# LOC100781584 (2-hydroxyacyl-CoA lyase) in Glycine max [I1MBN8]

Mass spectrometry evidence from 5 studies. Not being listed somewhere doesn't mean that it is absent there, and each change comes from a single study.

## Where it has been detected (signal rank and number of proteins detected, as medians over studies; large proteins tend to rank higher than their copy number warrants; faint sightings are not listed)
- tofu; rank 290 of 1300 (1 study)
- leaf; rank 710 of 7200 (1 study)
- miso (microbial community with Glycine max); rank 490 of 1200 (1 study)
- seed; rank 1100 of 3500 (1 study)
- alternative protein food; rank 2000 of 4300 (1 study)
- root; rank 2300 of 5500 (1 study)